## ATP

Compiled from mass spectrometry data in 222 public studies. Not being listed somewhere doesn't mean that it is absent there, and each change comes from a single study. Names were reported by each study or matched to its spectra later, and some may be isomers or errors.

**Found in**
liver (Mus musculus): 19 studies
blood plasma (Homo sapiens): 10 studies
cultured cells (Escherichia coli): 6 studies
K562 cells (Homo sapiens): 6 studies
heart (Mus musculus): 6 studies
kidney (Mus musculus): 6 studies
cultured cells (Synechococcus elongatus): 5 studies
left ventricle (Homo sapiens): 4 studies
gastrocnemius muscle (Mus musculus): 4 studies
blood plasma (Mus musculus): 4 studies
cultured cells (Saccharomyces cerevisiae): 4 studies
MCF-7 cells (Homo sapiens): 3 studies
red blood cells (Homo sapiens): 3 studies
MDA-MB-231 cells (Homo sapiens): 3 studies
skeletal muscle (Mus musculus): 3 studies
bone marrow-derived macrophages (Mus musculus): 3 studies
CD8+ T cells (Mus musculus): 3 studies
hippocampus (Mus musculus): 3 studies
liver (Rattus norvegicus): 3 studies
larva (Danio rerio): 2 studies
cultured cells (Enterococcus faecalis): 2 studies
liver (Homo sapiens): 2 studies
platelets (Homo sapiens): 2 studies
CAR T cells (Homo sapiens): 2 studies
xenograft tumor (Homo sapiens with Mus musculus): 2 studies
U2OS cells (Homo sapiens): 2 studies
A375 cells (Homo sapiens): 2 studies
right ventricle (Homo sapiens): 2 studies
SEM cells (Homo sapiens): 2 studies
blood serum (Mus musculus): 2 studies
lung fibroblasts (Mus musculus): 2 studies
peritoneal macrophages (Mus musculus): 2 studies
RAW264.7 cells (Mus musculus): 2 studies
brown adipose tissue (Mus musculus): 2 studies
CD4+ T cells (Mus musculus): 2 studies
brain (Mus musculus): 2 studies
colon (Mus musculus): 2 studies
spleen (Mus musculus): 2 studies
lung (Mus musculus): 2 studies
retina (Mus musculus): 2 studies
small intestine (Mus musculus): 2 studies
frontal cortex (Mus musculus): 2 studies
cortex (Mus musculus): 2 studies
infected red blood cells (Plasmodium falciparum with Homo sapiens): 2 studies
lung (Rattus norvegicus): 2 studies
cultured cells (Bacillus subtilis): 1 study
whole animal (Caenorhabditis elegans): 1 study
L1 larva (Caenorhabditis elegans): 1 study
embryo (Danio rerio): 1 study
liver (Danio rerio): 1 study
head (Drosophila melanogaster): 1 study
pancreas (Homo sapiens): 1 study
glioma cells (Homo sapiens): 1 study
small airway epithelial cells (Homo sapiens): 1 study
small airway epithelial cells (Homo sapiens with Human metapneumovirus): 1 study
small airway epithelial cells (Homo sapiens with Human respiratory syncytial virus): 1 study
lung fibroblasts (Homo sapiens): 1 study
iPSC-derived neurons (Homo sapiens): 1 study
prostate (Homo sapiens): 1 study
HepG2 cells (Homo sapiens): 1 study
cord blood plasma (Homo sapiens): 1 study
HTR-8/SVneo cells (Homo sapiens): 1 study
fibroblasts (Homo sapiens): 1 study
OVCAR-8 cells (Homo sapiens): 1 study
NCI/ADR-RES cells (Homo sapiens): 1 study
blood platelets (Homo sapiens): 1 study
HaCaT cells (Homo sapiens): 1 study
glioblastoma (Homo sapiens): 1 study
HK-2 cells (Homo sapiens): 1 study
786-O cells (Homo sapiens): 1 study
786-M1A cells (Homo sapiens): 1 study
786-M2A cells (Homo sapiens): 1 study
brain organoids (Homo sapiens): 1 study
MOLM-13 cells (Homo sapiens): 1 study
midbrain organoids (Homo sapiens): 1 study
neutrophils (Homo sapiens): 1 study
thyroid (Homo sapiens): 1 study
UOK262 cells (Homo sapiens): 1 study
ICC21 cells (Homo sapiens): 1 study
prostate tumor xenograft (Homo sapiens with Mus musculus): 1 study
cerebrospinal fluid (Homo sapiens): 1 study
blood serum (Homo sapiens): 1 study
peripheral blood mononuclear cells (Homo sapiens): 1 study
tumor-associated myeloid cells (Homo sapiens): 1 study
colorectal cancer cells (Homo sapiens): 1 study
KURAMOCHI cells (Homo sapiens): 1 study
cortical organoids (Homo sapiens): 1 study
CD8 CAR-T cells (Homo sapiens): 1 study
primary tumor (Homo sapiens): 1 study
metastatic tumor (Homo sapiens): 1 study
JHOC-5 cells (Homo sapiens): 1 study
skin-derived cells (Homo sapiens): 1 study
CAL-120 cells (Homo sapiens): 1 study
HCC1806 cells (Homo sapiens): 1 study
Hs 578T cells (Homo sapiens): 1 study
MDA-MB-468 cells (Homo sapiens): 1 study
SUM159PT cells (Homo sapiens): 1 study
BT-474 cells (Homo sapiens): 1 study
pulmonary artery smooth muscle cells (Homo sapiens): 1 study
MDA-MB-453 cells (Homo sapiens): 1 study
lymphoblastoid cells (Homo sapiens): 1 study
iPSC-derived cardiomyocytes (Homo sapiens): 1 study
articular chondrocytes (Homo sapiens): 1 study
lung tumor (Homo sapiens): 1 study
MIA PaCa-2 cells (Homo sapiens): 1 study
red blood cells (Homo sapiens with Plasmodium falciparum): 1 study
blood (Homo sapiens): 1 study
CAL-51 cells (Homo sapiens): 1 study
A375-VR cells (Homo sapiens): 1 study
IMR-90 cells (Homo sapiens): 1 study
A549 cells (Homo sapiens): 1 study
H1299 cells (Homo sapiens): 1 study
A-498 cells (Homo sapiens): 1 study
UMRC-2 cells (Homo sapiens): 1 study
UMRC-6 cells (Homo sapiens): 1 study
clear cell renal cell carcinoma (Homo sapiens): 1 study
kidney (Homo sapiens): 1 study
right atrium (Homo sapiens): 1 study
HEK293 cells (Homo sapiens): 1 study
cerebral cortex (Homo sapiens): 1 study
cerebellum (Homo sapiens): 1 study
lymphoblastoid cell lines (Homo sapiens): 1 study
neural progenitor cells (Homo sapiens): 1 study
iPSC-derived forebrain neurons (Homo sapiens): 1 study
iPSC-derived forebrain excitatory neurons (Homo sapiens): 1 study
143B cells (Homo sapiens): 1 study
143B cells (Homo sapiens with Saccharomyces cerevisiae): 1 study
NALM-6 cells (Homo sapiens): 1 study
REH cells (Homo sapiens): 1 study
PC-3 cells (Homo sapiens): 1 study
MDS-L cells (Homo sapiens): 1 study
SEM cells from CNS (Homo sapiens): 1 study
glioma stem cells (Homo sapiens): 1 study
cecal contents (Mesocricetus auratus): 1 study
epididymal white adipose tissue (Mus musculus): 1 study
fibroblasts (Mus musculus): 1 study
hindbrain (Mus musculus): 1 study
RAW264.7 cells (Mus musculus with murine norovirus 1): 1 study
C2C12 myoblasts (Mus musculus): 1 study
quadriceps muscle (Mus musculus): 1 study
cecal contents (Mus musculus): 1 study
soft tissue sarcoma (Mus musculus): 1 study
intestinal organoids (Mus musculus): 1 study
peritoneal macrophages (Mus musculus with Homo sapiens): 1 study
stress erythroid progenitors (Mus musculus): 1 study
red blood cells (Mus musculus): 1 study
duodenum (Mus musculus): 1 study
skeletal muscle (tibialis anterior) (Mus musculus): 1 study
skeletal muscle (upper arm) (Mus musculus): 1 study
4T1 cells (Mus musculus): 1 study
hematopoietic stem and progenitor cells (Mus musculus): 1 study
activated B cells (Mus musculus): 1 study
tumor-infiltrating neutrophils (Mus musculus): 1 study
intestinal epithelial cells (Mus musculus): 1 study
Fh1fl/fl cells (Mus musculus): 1 study
Fh1-/- cells (Mus musculus): 1 study
kidney epithelial cells (Mus musculus): 1 study
mesenchymal stem cells (Mus musculus): 1 study
blood CD8+ T cells (Mus musculus): 1 study
choroid plexus (Mus musculus): 1 study
peripheral blood mononuclear cells (Mus musculus): 1 study
spleen macrophages (Mus musculus): 1 study
liver macrophages (Mus musculus): 1 study
KPC FC1245 cells (Mus musculus): 1 study
Panc02 cells (Mus musculus): 1 study
fetal brain (Mus musculus): 1 study
fetal heart (Mus musculus): 1 study
placenta (Mus musculus): 1 study
HY19636 cells (Mus musculus): 1 study
MEL cells (Mus musculus): 1 study
erythroid progenitor cells (Mus musculus): 1 study
cecum (Mus musculus): 1 study
CAR-T cells (Mus musculus): 1 study
CD8 CAR-T cells (Mus musculus): 1 study
articular chondrocytes (Mus musculus): 1 study
Pfa1 cells (Mus musculus): 1 study
cerebral cortex (Mus musculus): 1 study
extensor digitorum longus muscle (Mus musculus): 1 study
soleus muscle (Mus musculus): 1 study
lung tumor-derived cell lines (Mus musculus): 1 study
3T3-L1 cells (Mus musculus): 1 study
astrocytes (Mus musculus): 1 study
small cell lung cancer cells (Mus musculus): 1 study
skeletal muscle (Oryctolagus cuniculus): 1 study
endothelial cells (Ovis aries): 1 study
cultured cells (Porphyromonas gingivalis): 1 study
fruit (Prunus armeniaca): 1 study
retina (Rattus norvegicus): 1 study
gastrocnemius muscle (Rattus norvegicus): 1 study
heart (Rattus norvegicus): 1 study
white adipose tissue (Rattus norvegicus): 1 study
hippocampus (Rattus norvegicus): 1 study
kidney (Rattus norvegicus): 1 study
brown adipose tissue (Rattus norvegicus): 1 study
cerebral cortex (Rattus norvegicus): 1 study
adult female worms (Schistosoma mansoni): 1 study
cultured cells (Streptococcus mutans): 1 study
cultured cells (Synechococcus sp. PCC 7002): 1 study
cultured cells (Toxoplasma gondii): 1 study
cultured cells (Trypanosoma brucei brucei): 1 study
small intestine contents (microbial community with Mus musculus): 1 study
cecal contents (microbial community with Mus musculus): 1 study
lake water column (microbial community): 1 study

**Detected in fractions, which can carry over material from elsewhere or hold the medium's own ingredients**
heart interstitial fluid, interstitial fluid (Mus musculus): 1 study
kidney interstitial fluid, interstitial fluid (Mus musculus): 1 study
liver interstitial fluid, interstitial fluid (Mus musculus): 1 study
lung interstitial fluid, interstitial fluid (Mus musculus): 1 study
mesenchymal stem cells, cytosol (Mus musculus): 1 study
mesenchymal stem cells, mitochondria (Mus musculus): 1 study
culture medium (Mus musculus): 1 study
reactor water, culture medium (microbial community): 1 study

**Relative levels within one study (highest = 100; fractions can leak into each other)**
Mus musculus: liver 100, heart 53, kidney 21, lung 16
Mus musculus: liver interstitial fluid interstitial fluid 100, heart interstitial fluid interstitial fluid 84, kidney interstitial fluid interstitial fluid 21, lung interstitial fluid interstitial fluid 16

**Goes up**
ranolazine vs no ranolazine in vemurafenib-resistant cells — human A375 melanoma cells — 1.6× (n=4)
MCJ knockout vs wild type — CD19-BBz CAR-T CD8 cells expanded in culture with IL-2 from mice — 2.8× (n=4)
intestinal epithelium-specific TIGAR knockout vs wild type, both with DSS — colon tissue of TIGAR-floxed mice — 5.2× (n=3)
sleep deprivation with recovery sleep vs baseline — cortex of mice — 5.6× (n=4)
2 h methionine removal vs 0 h (methionine-supplemented) — met6 knockout Saccharomyces cerevisiae CEN.PK cells — 4.9× (n=3)
15 h methionine removal vs 0 h (methionine-supplemented) — met6 knockout Saccharomyces cerevisiae CEN.PK cells — 2.1× (n=3)
6 h after SAM withdrawal vs 0 h — SAM1 SAM2 double-knockout Saccharomyces cerevisiae cells (CEN.PK) — 3.4× (n=3)
15 h after SAM withdrawal vs 0 h — SAM1 SAM2 double-knockout Saccharomyces cerevisiae cells (CEN.PK) — 2.9× (n=3)
SHIN1 plus inosine vs SHIN1 alone (48 h) — lineage-depleted erythroid progenitor cells from E14.5 mouse fetal liver, expanded in culture — 1.9× (n=3)
high-sugar diet vs normal diet, both fasted — heads of adult Drosophila melanogaster fed a high-sugar diet vs heads of adult Drosophila melanogaster fed a normal diet — 1.6× (n=4)
continuous isoflurane anesthesia vs cervical dislocation — heart of adult male C57BL/6J mice — 4.7× (n=8)
ketamine anesthesia vs cervical dislocation — heart of adult male C57BL/6J mice — 2.7× (n=8)
pentobarbital anesthesia vs cervical dislocation — heart of adult male C57BL/6J mice — 3.7× (n=8)
inosine vs vehicle, in 2,000 nM folic acid — human K562 cells — 1.7× (n=3)
inosine vs vehicle, in 100 nM folic acid — human K562 cells — 1.6× (n=3)
continuous isoflurane anesthesia vs cervical dislocation — liver of adult male C57BL/6J mice — 2.6× (n=8)
pentobarbital anesthesia vs cervical dislocation — liver of adult male C57BL/6J mice — 2.7× (n=8)
17 weeks (vehicle, 6 weeks) vs 11 weeks baseline — liver of male ZDF rats — 2.2× (n=8)
high-fat high-sucrose diet vs chow diet — liver of adult male C57BL/6J mice — 1.6× (n=3)
BCS plus copper chloride vs BCS alone — human NALM6 leukemia cells — 1.9× (n=3)
chemoresistant NCI/ADR-RES vs chemosensitive parental OVCAR-8 cells — human NCI/ADR-RES cancer cells vs human OVCAR-8 ovarian cancer cells — 4× (n=4)
4 °C without agitation vs 22 °C with agitation, day 14 of storage — donated human platelet concentrates in plasma — 1.6× (n=8)
once-weekly prednisone vs vehicle — quadriceps muscle of 6-month-old male DBA/2J-mdx mice — 2.3× (n=3)
BST204 200 mg/kg plus 5-FU vs 5-FU alone, in tumor-bearing mice — skeletal muscle of BALB/c mice — 2.6× (n=6)

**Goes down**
MDI differentiation day 2 vs undifferentiated — mouse 3T3-L1 cells — 1.7× (n=3)
MDI differentiation day 8 vs undifferentiated — mouse 3T3-L1 cells — 2.3× (n=3)
vemurafenib-resistant vs parental — human A375 melanoma cells — 3.8× (n=4)
gemcitabine plus IBMX vs gemcitabine alone — human AsPC-1 pancreatic cancer cells — 1.7× (n=5)
peak exercise vs rest in scleroderma patients at low risk for pulmonary hypertension — blood plasma of human adults — 1.8× (n=6)
CT26 tumor-bearing vs non-tumor-bearing — blood plasma of BALB/c mice — 1.8× (n=6)
5-FU vs untreated, in tumor-bearing mice — blood plasma of BALB/c mice — 1.9× (n=6)
PTEN and TP53 knockout vs wild type, both 4 months old — human iPSC-derived brain organoids — 1.8× (n=5)
PTEN, TP53, CDKN2A and CDKN2B knockout vs wild type, both 4 months old — human iPSC-derived brain organoids — 2.4× (n=5)
PTEN, TP53 and NF1 knockout vs wild type, all 4 months old — human iPSC-derived brain organoids — 2.3× (n=5)
5 uM Fasnall vs untreated — human BT-474 breast cancer cells (intracellular metabolites) — 1.5× (n=3)
40 uM Fasnall vs untreated — human BT-474 breast cancer cells (intracellular metabolites) — 6.1× (n=3)
40 uM Fasnall plus 5 mM dimethylmalonate vs 40 uM Fasnall alone — human BT-474 breast cancer cells (intracellular metabolites) — 2.3× (n=3)
Th17 conditions vs no added cytokines, wild type — in vitro differentiated CD4+ T cells from wild-type C57BL/6 mice — 4.9× (n=3)
Ankrd55 knockout vs wild type, Th17 conditions — in vitro differentiated CD4+ T cells from Ankrd55-deficient C57BL/6 mice vs in vitro differentiated CD4+ T cells from wild-type C57BL/6 mice — 1.8× (n=3)
G6pd knockout vs G6pd control — activated splenic naive CD8+ T cells from male C57BL/6J mice, cultured with anti-CD3, anti-CD28 and IL-2 for 24 h — 42× (n=3)
Pgd knockout vs Pgd flox/flox control — activated splenic CD8+ T cells from mice, cultured 24 h with anti-CD3, anti-CD28 and IL-2 — 2.2× (n=3)
0.7% isobutanol vs no isobutanol — isobutanol-tolerant mutant Escherichia coli strain 38-20-4 grown in NG50 minimal medium — 8.8× (n=3)
atovaquone vs DMSO — trophozoite-stage Plasmodium falciparum 3D7 parasites in cultured human red blood cells — 1.7× (n=4)
MIPS15 (1 µM, 5 h) vs DMSO — cultured bloodstream-form Trypanosoma brucei brucei strain 427 cells — 1.7× (n=4)
raffinose shift (about 8 h) vs glucose, wild type with empty vector — Saccharomyces cerevisiae BY4743 cells — 2.3× (n=3)
0.15 mM MnCl2 for 60 min vs untreated, yqgC sodA deletion — Bacillus subtilis CU1065 cells grown in LB — 2.5× (n=3)
SHIN1 (48 h) vs vehicle — lineage-depleted erythroid progenitor cells from E14.5 mouse fetal liver, expanded in culture — 2.2× (n=3)
C9orf72 BAC transgene vs wild type, both given saline — frontal cortex of 6-month-old C9orf72 BAC transgenic mice vs frontal cortex of 6-month-old wild-type littermate mice — 1.9× (n=6)
hypoxia (2% O2) vs normoxia (21% O2) — human HCT-116 colorectal cancer cells, aqueous-phase metabolite extract — 2.5× (n=10)
FDX2 loss (doxycycline withdrawal for 5 days) vs FDX2 expressed (with doxycycline) — human JHOC5 ovarian cancer cells with doxycycline-inducible FDX2 knockout — 2.2× (n=4)
100 nM folic acid vs 2,000 nM folic acid (6 days) — human K562 cells cultured in RPMI — 2.1× (n=4)
SHIN1 (1.25 uM, 48 h) vs vehicle, both in 2000 nM folic acid — human K562 cells — 2.7× (n=3)
20 nM vs 2000 nM folic acid for 48 h — human K562 cells — 1.5× (n=3)
100 nM folic acid for 4 days vs 2,000 nM folic acid — human K562 cells — 1.9× (n=4)
100 nM folic acid for 8 days vs 2,000 nM folic acid — human K562 cells — 2.1× (n=3)
100 nM vs 2000 nM folic acid for 6 days, both with vehicle — human K562 cells — 1.5× (n=4)
Fh1 knockout vs Fh1 floxed, both with Cas9 only — Fh1 floxed mouse kidney epithelial cells expressing Cas9 — 1.5× (n=3)
CID661578 (10 µM, 24 h) vs DMSO — whole 5 dpf zebrafish larvae (pools of 10) — 1.7× (n=6)
streptozotocin-induced diabetes vs non-diabetic, both on normal control diet — liver of adult male C57BL/6J mice fasted 16 h and then fed a liquid diet — 1.6× (n=8)
SHIN1 (1.25 uM) vs vehicle, both in 2000 nM folic acid — mouse erythroleukemia (MEL) cells — 1.9× (n=3)
BCS vs vehicle — human NALM6 leukemia cells — 1.8× (n=3)
42 days of cold storage vs 1 day — leukodepleted packed red blood cells from healthy adult donors in ACD-A/AS-3 additive solution, cold-stored — 11× (n=6)
I3IN002 vs DMSO — human SEM B-ALL leukemia cells — 2.9× (n=3)
6-mercaptopurine (24 h) vs none, both with BCS — human SEM B-cell acute lymphoblastic leukemia cells — 1.6× (n=3)
mdx vs C57Bl/10 wild type — skeletal muscle of adult male mice — 1.5× (n=5)
5-FU vs untreated, in tumor-bearing mice — skeletal muscle of BALB/c mice — 2.7× (n=6)
PLX4720 (8 µM, 24 h) vs DMSO — human SKMEL5 subclone SC10 melanoma cells (BRAF-mutated, PLX4720-insensitive) — 1.8× (n=5)
hMPV 24 h vs hMPV 0 h — human small airway epithelial cells in culture — 3.2× (n=3)
RSV 24 h vs RSV 0 h — human small airway epithelial cells in culture — 6.9× (n=3)
ASCL1-high neuroendocrine floaters vs ASCL1-low non-neuroendocrine stickers — small cell lung cancer cells derived from Rb1/Trp53 floxed (RP) mouse tumours — 2× (n=10)
8 Gy irradiation vs not irradiated, both saline-infused — spleen of mice — 10× (n=4)
9 Gy irradiation vs not irradiated, both saline-infused — spleen of mice — 28× (n=4)
10 Gy irradiation vs not irradiated, both saline-infused — spleen of mice — 110× (n=4)
11 Gy irradiation vs not irradiated, both saline-infused — spleen of mice — 30× (n=4); this study has 5 more such comparisons
fasting for 4 hours vs fed ad libitum — whole Caenorhabditis elegans worms — 4.5× (n=3)
PLX4720 (8 µM, 24 h) vs DMSO — human WM88 melanoma cells (BRAF-mutated, PLX4720-sensitive) — 1.8× (n=5)

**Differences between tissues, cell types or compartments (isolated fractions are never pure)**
kidney vs liver — Mus musculus — 1.6× lower (n=3)
kidney vs heart — Mus musculus — 3.5× lower (n=8)
kidney vs heart interstitial fluid — Mus musculus interstitial fluid — 5× lower (n=8)
lung vs heart — Mus musculus — 3.1× lower (n=7)